Ile-Ile

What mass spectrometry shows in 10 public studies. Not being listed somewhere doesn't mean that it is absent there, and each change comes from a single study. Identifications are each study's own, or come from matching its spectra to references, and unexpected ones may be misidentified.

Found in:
- blood serum (Homo sapiens) | 2 studies
- cultured cells (Eggerthella lenta) | 1 study
- cultured cells (Fusobacterium nucleatum) | 1 study
- feces (Homo sapiens) | 1 study
- A549 cells (Homo sapiens) | 1 study
- A549 cells (Homo sapiens with Rickettsia parkeri) | 1 study
- cecal contents (Mus musculus) | 1 study
- cecal contents (Mus musculus with Eggerthella lenta) | 1 study
- large intestine contents (Mus musculus) | 1 study
- large intestine contents (Mus musculus with Eggerthella lenta) | 1 study
- small intestine contents (Mus musculus) | 1 study
- small intestine contents (Mus musculus with Eggerthella lenta) | 1 study
- CD4+ T cells (Mus musculus) | 1 study
- gonad (Palaemon serratus) | 1 study
- hepatopancreas (Palaemon serratus) | 1 study
- kidney (Rattus norvegicus) | 1 study
- liver (Rattus norvegicus) | 1 study
- brown adipose tissue (Rattus norvegicus) | 1 study
- white adipose tissue (Rattus norvegicus) | 1 study
- small intestine lumen (microbial community with Homo sapiens) | 1 study
- stool (microbial community with Homo sapiens) | 1 study

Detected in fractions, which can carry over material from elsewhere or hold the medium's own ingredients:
- cultured cells, culture medium (Eggerthella lenta) | 1 study

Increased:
- age 2 months vs birth — feces of infants and young children — 3.4× (n=40)
- age 6 months vs birth — feces of infants and young children — 3.5× (n=40)
- age 24 months vs birth — feces of infants and young children — 3.4× (n=40)

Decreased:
- gallstone disease with Liver-Gallbladder Damp-Heat syndrome vs healthy — serum of adult humans with gallstone disease vs serum of adult humans — 1.7× (n=28)
- Th17 conditions vs no added cytokines, wild type — in vitro differentiated CD4+ T cells from wild-type C57BL/6 mice — 3.4× (n=3)
- 48 h vs 6 h of growth in Mega-R medium — anaerobic liquid cultures of Eggerthella lenta (cells and medium) — 1.5× (n=3)
- 48 h vs 6 h of growth in CHG medium — anaerobic liquid cultures of Fusobacterium nucleatum (cells and medium) — 2.6× (n=3)
- 48 h vs 6 h of growth in Mega medium — anaerobic liquid cultures of Fusobacterium nucleatum (cells and medium) — 2.8× (n=3)
- male vs female gonads — gonads of adult male Palaemon serratus prawns vs gonads of adult female Palaemon serratus prawns — 10× (n=10)